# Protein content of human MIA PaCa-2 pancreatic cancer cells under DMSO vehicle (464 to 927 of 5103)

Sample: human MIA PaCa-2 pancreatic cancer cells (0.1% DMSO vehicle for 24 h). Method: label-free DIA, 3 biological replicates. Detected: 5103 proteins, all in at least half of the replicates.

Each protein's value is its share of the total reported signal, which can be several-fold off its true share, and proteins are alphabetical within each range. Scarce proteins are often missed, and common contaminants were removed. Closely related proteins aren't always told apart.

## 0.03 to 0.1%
gene	name
ACADVL	Very long-chain specific acyl-CoA dehydrogenase, mitochondrial
ACLY	ATP-citrate synthase
ACO2	Aconitate hydratase, mitochondrial
ACTR3	Actin-related protein 3
AIFM1	Apoptosis-inducing factor 1, mitochondrial
ANP32A	Acidic leucine-rich nuclear phosphoprotein 32 family member A
APEX1	DNA repair nuclease/redox regulator APEX1
ATP13A1	Endoplasmic reticulum transmembrane helix translocase
BCLAF1	Bcl-2-associated transcription factor 1
COLGALT1	Procollagen galactosyltransferase 1
COX4I1	Cytochrome c oxidase subunit 4 isoform 1, mitochondrial
CSE1L	Exportin-2
DARS1	Aspartate--tRNA ligase, cytoplasmic
DBN1	Drebrin
DDX17	Probable ATP-dependent RNA helicase DDX17
DDX39A	ATP-dependent RNA helicase DDX39A
DDX46	Probable ATP-dependent RNA helicase DDX46
DDX47	Probable ATP-dependent RNA helicase DDX47
DYNC1H1	Cytoplasmic dynein 1 heavy chain 1
ECH1	Delta(3,5)-Delta(2,4)-dienoyl-CoA isomerase, mitochondrial
GARS1	Glycine--tRNA ligase
GLRX3	Glutaredoxin-3
GMPS	GMP synthase [glutamine-hydrolyzing]
GSPT1	Eukaryotic peptide chain release factor GTP-binding subunit ERF3A
HARS1	Histidine--tRNA ligase, cytoplasmic
HEXB	Beta-hexosaminidase subunit beta
IARS1	Isoleucine--tRNA ligase, cytoplasmic
LONP1	Lon protease homolog, mitochondrial
MACF1	Microtubule-actin cross-linking factor 1, isoforms 1/2/3/4/5
MAT2A	S-adenosylmethionine synthase isoform type-2
MCM4	DNA replication licensing factor MCM4
MYH9	Myosin-9
NAPA	Alpha-soluble NSF attachment protein
NARS1	Asparagine--tRNA ligase, cytoplasmic
NME1	Nucleoside diphosphate kinase A
NOL11	Nucleolar protein 11
NUDC	Nuclear migration protein nudC
PABPC4	Polyadenylate-binding protein 4
PAK2	Serine/threonine-protein kinase PAK 2
PARP1	Poly [ADP-ribose] polymerase 1
PDCD5	Programmed cell death protein 5
PEBP1	Phosphatidylethanolamine-binding protein 1
PPP2CB	Serine/threonine-protein phosphatase 2A catalytic subunit beta isoform
PRDX2	Peroxiredoxin-2
PSMD2	26S proteasome non-ATPase regulatory subunit 2
PSME1	Proteasome activator complex subunit 1
RAB1B	Ras-related protein Rab-1B
RAB2A	Ras-related protein Rab-2A
RAP1B	Ras-related protein Rap-1b
RARS1	Arginine--tRNA ligase, cytoplasmic
RBM25	RNA-binding protein 25
RCC2	Protein RCC2
RPL36A	Large ribosomal subunit protein eL42
RPS10	Small ribosomal subunit protein eS10
SLC25A12	Electrogenic aspartate/glutamate antiporter SLC25A12, mitochondrial
SNRPA	U1 small nuclear ribonucleoprotein A
SSB	Lupus La protein
TBCA	Tubulin-specific chaperone A
TPR	Nucleoprotein TPR
U2AF1	Splicing factor U2AF 35 kDa subunit
WARS1	Tryptophan--tRNA ligase, cytoplasmic

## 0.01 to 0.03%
symbol	protein_name
AAAS	Aladin
AARS1	Alanine--tRNA ligase, cytoplasmic
AARS2	Alanine--tRNA ligase, mitochondrial
ACAD9	Complex I assembly factor ACAD9, mitochondrial
ACADM	Medium-chain specific acyl-CoA dehydrogenase, mitochondrial
ACIN1	Apoptotic chromatin condensation inducer in the nucleus
ACOT13	Acyl-coenzyme A thioesterase 13
ACTBL2	Beta-actin-like protein 2
ACTL6A	Actin-like protein 6A
ADRM1	Proteasomal ubiquitin receptor ADRM1
AFG3L2	Mitochondrial inner membrane m-AAA protease component AFG3L2
AHCTF1	Protein ELYS
AHNAK2	Protein AHNAK2
ALDH18A1	Delta-1-pyrroline-5-carboxylate synthase
ALDH9A1	4-trimethylaminobutyraldehyde dehydrogenase
ANAPC1	Anaphase-promoting complex subunit 1
ANAPC4	Anaphase-promoting complex subunit 4
ANXA5	Annexin A5
ANXA6	Annexin A6
AP2B1	AP-2 complex subunit beta
AQR	RNA helicase aquarius
ARGLU1	Arginine and glutamate-rich protein 1
ARHGAP24	Rho GTPase-activating protein 24
ARPC1B	Actin-related protein 2/3 complex subunit 1B
ATAD2	ATPase family AAA domain-containing protein 2
ATIC	Bifunctional purine biosynthesis protein ATIC
ATP1B3	Sodium/potassium-transporting ATPase subunit beta-3
ATP2A2	Sarcoplasmic/endoplasmic reticulum calcium ATPase 2
ATP5F1D	ATP synthase F(1) complex subunit delta, mitochondrial
ATP5F1E/ATP5F1EP2	ATP synthase F(1) complex subunit epsilon, mitochondrial
ATP5ME	ATP synthase F(0) complex subunit e, mitochondrial
ATP5PB	ATP synthase peripheral stalk subunit b, mitochondrial
ATP5PD	ATP synthase peripheral stalk subunit d, mitochondrial
BANF1	Barrier-to-autointegration factor
BCAP31	B-cell receptor-associated protein 31
BOP1	Ribosome biogenesis protein BOP1
BRIX1	Ribosome biogenesis protein BRX1 homolog
BZW1	eIF5-mimic protein 2
C11orf98	Uncharacterized protein C11orf98
CAD	Multifunctional protein CAD
CALU	Calumenin
CAND1	Cullin-associated NEDD8-dissociated protein 1
CAPRIN1	Caprin-1
CAPZA1	F-actin-capping protein subunit alpha-1
CAVIN2	Caveolae-associated protein 2
CBR1	Carbonyl reductase [NADPH] 1
CBX1	Chromobox protein homolog 1
CCAR1	Cell division cycle and apoptosis regulator protein 1
CCAR2	Cell cycle and apoptosis regulator protein 2
CCT6B	T-complex protein 1 subunit zeta-2
CDC37	Hsp90 co-chaperone Cdc37
CDC42	Cell division control protein 42 homolog
CDK1	Cyclin-dependent kinase 1
CELF1	CUGBP Elav-like family member 1
CFL2	Cofilin-2
CHCHD2	Coiled-coil-helix-coiled-coil-helix domain-containing protein 2
CHCHD3	MICOS complex subunit MIC19
CHP1	Calcineurin B homologous protein 1
CIAPIN1	Anamorsin
CIRBP	Cold-inducible RNA-binding protein
CLUH	Clustered mitochondria protein homolog
CNDP2	Cytosolic non-specific dipeptidase
CNP	2',3'-cyclic-nucleotide 3'-phosphodiesterase
CNPY2	Protein canopy homolog 2
CORO1C	Coronin-1C
COTL1	Coactosin-like protein
COX5A	Cytochrome c oxidase subunit 5A, mitochondrial
COX5B	Cytochrome c oxidase subunit 5B, mitochondrial
CPSF2	Cleavage and polyadenylation specificity factor subunit 2
CPSF6	Cleavage and polyadenylation specificity factor subunit 6
CSDE1	Cold shock domain-containing protein E1
CSNK2B	Casein kinase II subunit beta
CTSB	Cathepsin B
CTSD	Cathepsin D
CTTN	Src substrate cortactin
CYP20A1	Cytochrome P450 20A1
DAD1	Dolichyl-diphosphooligosaccharide--protein glycosyltransferase subunit DAD1
DAZAP1	DAZ-associated protein 1
DDX1	ATP-dependent RNA helicase DDX1
DDX18	ATP-dependent RNA helicase DDX18
DDX27	Probable ATP-dependent RNA helicase DDX27
DDX41	Probable ATP-dependent RNA helicase DDX41
DDX42	ATP-dependent RNA helicase DDX42
DDX54	ATP-dependent RNA helicase DDX54
DHX15	ATP-dependent RNA helicase DHX15
DIABLO	Diablo IAP-binding mitochondrial protein
DLD	Dihydrolipoyl dehydrogenase, mitochondrial
DNAJB11	DnaJ homolog subfamily B member 11
DNAJC11	DnaJ homolog subfamily C member 11
DNM1L	Dynamin-1-like protein
DPY30	Protein dpy-30 homolog
DPYSL2	Dihydropyrimidinase-related protein 2
DUT	Deoxyuridine 5'-triphosphate nucleotidohydrolase, mitochondrial
DYNC1LI1	Cytoplasmic dynein 1 light intermediate chain 1
EDF1	Endothelial differentiation-related factor 1
EEF1A2	Elongation factor 1-alpha 2
EIF1AX	Eukaryotic translation initiation factor 1A, X-chromosomal
EIF3A	Eukaryotic translation initiation factor 3 subunit A
EIF3C	Eukaryotic translation initiation factor 3 subunit C
EIF3F	Eukaryotic translation initiation factor 3 subunit F
EIF3G	Eukaryotic translation initiation factor 3 subunit G
EIF3H	Eukaryotic translation initiation factor 3 subunit H
EIF3I	Eukaryotic translation initiation factor 3 subunit I
EIF3J	Eukaryotic translation initiation factor 3 subunit J
EIF3K	Eukaryotic translation initiation factor 3 subunit K
EIF3M	Eukaryotic translation initiation factor 3 subunit M
EIF4E	Eukaryotic translation initiation factor 4E
EIF4G1	Eukaryotic translation initiation factor 4 gamma 1
EIF5	Eukaryotic translation initiation factor 5
EIF5B	Eukaryotic translation initiation factor 5B
ELOB	Elongin-B
EMC1	ER membrane protein complex subunit 1
EMG1	Ribosomal RNA small subunit methyltransferase NEP1
EPHA2	Ephrin type-A receptor 2
EPRS1	Bifunctional glutamate/proline--tRNA ligase
ERP44	Endoplasmic reticulum resident protein 44
ESYT2	Extended synaptotagmin-2
EWSR1	RNA-binding protein EWS
EXOSC10	Exosome complex component 10
EXOSC2	Exosome complex component RRP4
FAF2	FAS-associated factor 2
FARSA	Phenylalanine--tRNA ligase alpha subunit
FARSB	Phenylalanine--tRNA ligase beta subunit
FASN	Fatty acid synthase
FAU	Ubiquitin-like FUBI-ribosomal protein eS30 fusion protein
FKBP10	Peptidyl-prolyl cis-trans isomerase FKBP10
FKBP1A	Peptidyl-prolyl cis-trans isomerase FKBP1A
FXR2	RNA-binding protein FXR2
GANAB	Neutral alpha-glucosidase AB
GAR1	H/ACA ribonucleoprotein complex subunit 1
GATD3	Glutamine amidotransferase-like class 1 domain-containing protein 3, mitochondrial
GDI1	Rab GDP dissociation inhibitor alpha
GEMIN5	Gem-associated protein 5
GET3	ATPase GET3
GFM1	Elongation factor G, mitochondrial
GLS	Glutaminase kidney isoform, mitochondrial
GNA13	Guanine nucleotide-binding protein subunit alpha-13
GNAI2	Guanine nucleotide-binding protein G(i) subunit alpha-2
GNB2	Guanine nucleotide-binding protein G(I)/G(S)/G(T) subunit beta-2
GNL3	Guanine nucleotide-binding protein-like 3
GNPDA1	Glucosamine-6-phosphate deaminase 1
GOT1	Aspartate aminotransferase, cytoplasmic
GRPEL1	GrpE protein homolog 1, mitochondrial
GRSF1	G-rich sequence factor 1
GRWD1	Glutamate-rich WD repeat-containing protein 1
GTPBP4	GTP-binding protein 4
H1-10	Histone H1.10
H2AZ1/H2AZ2	Histone H2A.Z
HADHA	Trifunctional enzyme subunit alpha, mitochondrial
HCCS	Holocytochrome c-type synthase
HDAC2	Histone deacetylase 2
HDGF	Hepatoma-derived growth factor
HDLBP	Vigilin
HEATR1	HEAT repeat-containing protein 1
HINT1	Adenosine 5'-monophosphoramidase HINT1
HK1	Hexokinase-1
HK2	Hexokinase-2
HM13	Signal peptide peptidase
HMGB3	High mobility group protein B3
HMGN2	Non-histone chromosomal protein HMG-17
HNRNPF	Heterogeneous nuclear ribonucleoprotein F
HNRNPH2	Heterogeneous nuclear ribonucleoprotein H2
HNRNPH3	Heterogeneous nuclear ribonucleoprotein H3
HPCAL1	Hippocalcin-like protein 1
HPRT1	Hypoxanthine-guanine phosphoribosyltransferase
HSDL2	Hydroxysteroid dehydrogenase-like protein 2
HYOU1	Hypoxia up-regulated protein 1
IARS2	Isoleucine--tRNA ligase, mitochondrial
IDH1	Isocitrate dehydrogenase [NADP] cytoplasmic
IDH2	Isocitrate dehydrogenase [NADP], mitochondrial
IDH3A	Isocitrate dehydrogenase [NAD] subunit alpha, mitochondrial
IGF2BP3	Insulin-like growth factor 2 mRNA-binding protein 3
IMPDH2	Inosine-5'-monophosphate dehydrogenase 2
IPO7	Importin-7
IQGAP1	Ras GTPase-activating-like protein IQGAP1
JPT1	Jupiter microtubule associated homolog 1
KARS1	Lysine--tRNA ligase
KPNA3	Importin subunit alpha-4
KPNA6	Importin subunit alpha-7
KTN1	Kinectin
LAP3	Cytosol aminopeptidase
LARP1	La-related protein 1
LARS1	Leucine--tRNA ligase, cytoplasmic
LASP1	LIM and SH3 domain protein 1
LETM1	Mitochondrial proton/calcium exchanger protein
LGALS3	Galectin-3
LIG3	DNA ligase 3
LIMA1	LIM domain and actin-binding protein 1
LMAN1	Protein ERGIC-53
LRRC47	Leucine-rich repeat-containing protein 47
LSM3	U6 snRNA-associated Sm-like protein LSm3
MAP4	Microtubule-associated protein 4
MAPRE1	Microtubule-associated protein RP/EB family member 1
MARCKSL1	MARCKS-related protein
MARS1	Methionine--tRNA ligase, cytoplasmic
MCCC2	Methylcrotonoyl-CoA carboxylase beta chain, mitochondrial
MCM5	DNA replication licensing factor MCM5
MGST1	Microsomal glutathione S-transferase 1
MOGS	Mannosyl-oligosaccharide glucosidase
MRPL22	Large ribosomal subunit protein uL22m
MRPS22	Small ribosomal subunit protein mS22
MRTO4	mRNA turnover protein 4 homolog
MTCH2	Mitochondrial carrier homolog 2
MTREX	Exosome RNA helicase MTR4
MTRR	Methionine synthase reductase
MYBBP1A	Myb-binding protein 1A
MYH10	Myosin-10
MYO1C	Unconventional myosin-Ic
MYOF	Myoferlin
NAMPT	Nicotinamide phosphoribosyltransferase
NAP1L4	Nucleosome assembly protein 1-like 4
NASP	Nuclear autoantigenic sperm protein
NCBP1	Nuclear cap-binding protein subunit 1
NDUFAF2	NADH dehydrogenase [ubiquinone] 1 alpha subcomplex assembly factor 2
NDUFB11	NADH dehydrogenase [ubiquinone] 1 beta subcomplex subunit 11, mitochondrial
NENF	Neudesin
NIP7	60S ribosome subunit biogenesis protein NIP7 homolog
NOLC1	Nucleolar and coiled-body phosphoprotein 1
NOP16	Nucleolar protein 16
NOP56	Nucleolar protein 56
NPEPPS	Puromycin-sensitive aminopeptidase
NPLOC4	Nuclear protein localization protein 4 homolog
NPM3	Nucleoplasmin-3
NSF	Vesicle-fusing ATPase
NSUN2	RNA cytosine C(5)-methyltransferase NSUN2
NUDT21	Cleavage and polyadenylation specificity factor subunit 5
NUDT3	Diphosphoinositol polyphosphate phosphohydrolase 1
NUDT5	ADP-sugar pyrophosphatase
NUP107	Nuclear pore complex protein Nup107
NUP155	Nuclear pore complex protein Nup155
NUP93	Nuclear pore complex protein Nup93
OGA	Protein O-GlcNAcase
OGDH	2-oxoglutarate dehydrogenase complex component E1
OLA1	Obg-like ATPase 1
OPA1	Dynamin-like GTPase OPA1, mitochondrial
P4HA2	Prolyl 4-hydroxylase subunit alpha-2
PABPN1	Polyadenylate-binding protein 2
PBK	Lymphokine-activated killer T-cell-originated protein kinase
PCF11	Pre-mRNA cleavage complex 2 protein Pcf11
PDHB	Pyruvate dehydrogenase E1 component subunit beta, mitochondrial
PDLIM7	PDZ and LIM domain protein 7
PELP1	Proline-, glutamic acid- and leucine-rich protein 1
PFAS	Phosphoribosylformylglycinamidine synthase
PFDN1	Prefoldin subunit 1
PGAM5	Serine/threonine-protein phosphatase PGAM5, mitochondrial
PLOD1	Procollagen-lysine,2-oxoglutarate 5-dioxygenase 1
PLOD3	Multifunctional procollagen lysine hydroxylase and glycosyltransferase LH3
PLP2	Proteolipid protein 2
PMPCB	Mitochondrial-processing peptidase subunit beta
PNP	Purine nucleoside phosphorylase
PNPT1	Polyribonucleotide nucleotidyltransferase 1, mitochondrial
POR	NADPH--cytochrome P450 reductase
PPA2	Inorganic pyrophosphatase 2, mitochondrial
PPIF	Peptidyl-prolyl cis-trans isomerase F, mitochondrial
PPP1CC	Serine/threonine-protein phosphatase PP1-gamma catalytic subunit
PPP1R7	Protein phosphatase 1 regulatory subunit 7
PPP2R2A	Serine/threonine-protein phosphatase 2A 55 kDa regulatory subunit B alpha isoform
PQBP1	Polyglutamine-binding protein 1
PRDX4	Peroxiredoxin-4
PRDX5	Peroxiredoxin-5, mitochondrial
PRPF19	Pre-mRNA-processing factor 19
PRPF4	U4/U6 small nuclear ribonucleoprotein Prp4
PRPF6	Pre-mRNA-processing factor 6
PRPS1	Ribose-phosphate pyrophosphokinase 1
PSMA2	Proteasome subunit alpha type-2
PSMA3	Proteasome subunit alpha type-3
PSMA5	Proteasome subunit alpha type-5
PSMB1	Proteasome subunit beta type-1
PSMB2	Proteasome subunit beta type-2
PSMB4	Proteasome subunit beta type-4
PSMB5	Proteasome subunit beta type-5
PSMB7	Proteasome subunit beta type-7
PSMC1	26S proteasome regulatory subunit 4
PSMC2	26S proteasome regulatory subunit 7
PSMC3	26S proteasome regulatory subunit 6A
PSMD1	26S proteasome non-ATPase regulatory subunit 1
PSMD11	26S proteasome non-ATPase regulatory subunit 11
PSMD13	26S proteasome non-ATPase regulatory subunit 13
PSMD14	26S proteasome non-ATPase regulatory subunit 14
PSMD3	26S proteasome non-ATPase regulatory subunit 3
PSMD4	26S proteasome non-ATPase regulatory subunit 4
PSMD7	26S proteasome non-ATPase regulatory subunit 7
PSMD8	26S proteasome non-ATPase regulatory subunit 8
PSME3	Proteasome activator complex subunit 3
PTMS	Parathymosin
PTPA	Serine/threonine-protein phosphatase 2A activator
PUF60	Poly(U)-binding-splicing factor PUF60
PWP1	Periodic tryptophan protein 1 homolog
PYCR1	Pyrroline-5-carboxylate reductase 1, mitochondrial
RAB14	Ras-related protein Rab-14
RAD23B	UV excision repair protein RAD23 homolog B
RANBP6	Ran-binding protein 6
RANGAP1	Ran GTPase-activating protein 1
RAP2B	Ras-related protein Rap-2b
RBBP4	Histone-binding protein RBBP4
RBM10	RNA-binding protein 10
RBM3	RNA-binding protein 3
RBM39	RNA-binding protein 39
RBM4B	RNA-binding protein 4B
RCN1	Reticulocalbin-1
RHOC	Rho-related GTP-binding protein RhoC
RNH1	Ribonuclease inhibitor
RPL21	Large ribosomal subunit protein eL21
RPL37A	Large ribosomal subunit protein eL43
RPN2	Dolichyl-diphosphooligosaccharide--protein glycosyltransferase subunit 2
RPS21	Small ribosomal subunit protein eS21
RPS24	Small ribosomal subunit protein eS24
RRP12	RRP12-like protein
RRP1B	Ribosomal RNA processing protein 1 homolog B
RRS1	Ribosome biogenesis regulatory protein homolog
SAFB2	Scaffold attachment factor B2
SAMM50	Sorting and assembly machinery component 50 homolog
SAP18	Histone deacetylase complex subunit SAP18
SCP2	Sterol carrier protein 2
SEC61A1	Protein transport protein Sec61 subunit alpha isoform 1
SERPINB6	Serpin B6
SERPINB9	Serpin B9
SF3A1	Splicing factor 3A subunit 1
SF3A3	Splicing factor 3A subunit 3
SIPA1L3	Signal-induced proliferation-associated 1-like protein 3
SKP1	S-phase kinase-associated protein 1
SLC25A11	Mitochondrial 2-oxoglutarate/malate carrier protein
SLC25A13	Electrogenic aspartate/glutamate antiporter SLC25A13, mitochondrial
SLC25A24	Mitochondrial adenyl nucleotide antiporter SLC25A24
SMARCC1	SWI/SNF complex subunit SMARCC1
SMS	Spermine synthase
SNRPB	Small nuclear ribonucleoprotein-associated proteins B and B'
SNRPF	Small nuclear ribonucleoprotein F
SNX3	Sorting nexin-3
SPTAN1	Spectrin alpha chain, non-erythrocytic 1
SPTLC1	Serine palmitoyltransferase 1
SRP14	Signal recognition particle 14 kDa protein
SRPRB	Signal recognition particle receptor subunit beta
SRRT	Serrate RNA effector molecule homolog
SRSF10	Serine/arginine-rich splicing factor 10
SRSF6	Serine/arginine-rich splicing factor 6
SRSF9	Serine/arginine-rich splicing factor 9
SSR1	Translocon-associated protein subunit alpha
SSR4	Translocon-associated protein subunit delta
STAU1	Double-stranded RNA-binding protein Staufen homolog 1
STMN2	Stathmin-2
STOML2	Stomatin-like protein 2, mitochondrial
STRAP	Serine-threonine kinase receptor-associated protein
STT3A	Dolichyl-diphosphooligosaccharide--protein glycosyltransferase subunit STT3A
STT3B	Dolichyl-diphosphooligosaccharide--protein glycosyltransferase subunit STT3B
SUCLA2	Succinate--CoA ligase [ADP-forming] subunit beta, mitochondrial
SUMO1	Small ubiquitin-related modifier 1
SURF6	Surfeit locus protein 6
SYPL1	Synaptophysin-like protein 1
TARDBP	TAR DNA-binding protein 43
TARS1	Threonine--tRNA ligase 1, cytoplasmic
TCERG1	Transcription elongation regulator 1
TECR	Very-long-chain enoyl-CoA reductase
TIA1	Cytotoxic granule associated RNA binding protein TIA1
TIMM50	Mitochondrial import inner membrane translocase subunit TIM50
TLN1	Talin-1
TMEM167A	Protein kish-A
TMEM33	Transmembrane protein 33
TMPO	Lamina-associated polypeptide 2, isoform alpha
TMX1	Thioredoxin-related transmembrane protein 1
TOLLIP	Toll-interacting protein
TOMM20	Mitochondrial import receptor subunit TOM20 homolog
TOMM22	Mitochondrial import receptor subunit TOM22 homolog
TOMM40	Mitochondrial import receptor subunit TOM40 homolog
TOMM70	Mitochondrial import receptor subunit TOM70
TOP1	DNA topoisomerase 1
TOP2A	DNA topoisomerase 2-alpha
TPD52L2	Tumor protein D54
TPP2	Tripeptidyl-peptidase 2
TPT1	Translationally-controlled tumor protein
TRA2A	Transformer-2 protein homolog alpha
TSN	Translin
TUBAL3	Tubulin alpha chain-like 3
TUBB3	Tubulin beta-3 chain
TXNDC17	Thioredoxin domain-containing protein 17
TXNL1	Thioredoxin-like protein 1
UBAP2L	Ubiquitin-associated protein 2-like
UBE2D2	Ubiquitin-conjugating enzyme E2 D2
UBE2L3	Ubiquitin-conjugating enzyme E2 L3
UBE2M	NEDD8-conjugating enzyme Ubc12
UBE2N	Ubiquitin-conjugating enzyme E2 N
UBE2V1	Ubiquitin-conjugating enzyme E2 variant 1
UFD1	Ubiquitin recognition factor in ER-associated degradation protein 1
UPF1	Regulator of nonsense transcripts 1
UQCRC1	Cytochrome b-c1 complex subunit 1, mitochondrial
UQCRFS1	Cytochrome b-c1 complex subunit Rieske, mitochondrial
USP10	Ubiquitin carboxyl-terminal hydrolase 10
USP14	Ubiquitin carboxyl-terminal hydrolase 14
UTP18	U3 small nucleolar RNA-associated protein 18 homolog
VASP	Vasodilator-stimulated phosphoprotein
VPS35	Vacuolar protein sorting-associated protein 35
VTA1	Vacuolar protein sorting-associated protein VTA1 homolog
WDR12	Ribosome biogenesis protein WDR12
WDR43	WD repeat-containing protein 43
WDR77	Methylosome protein WDR77
XPO1	Exportin-1
YARS1	Tyrosine--tRNA ligase, cytoplasmic
YBX3	Y-box-binding protein 3
YLPM1	YLP motif-containing protein 1
YWHAH	14-3-3 protein eta
ZNF207	BUB3-interacting and GLEBS motif-containing protein ZNF207
ZNF451	E3 SUMO-protein ligase ZNF451
ZYX	Zyxin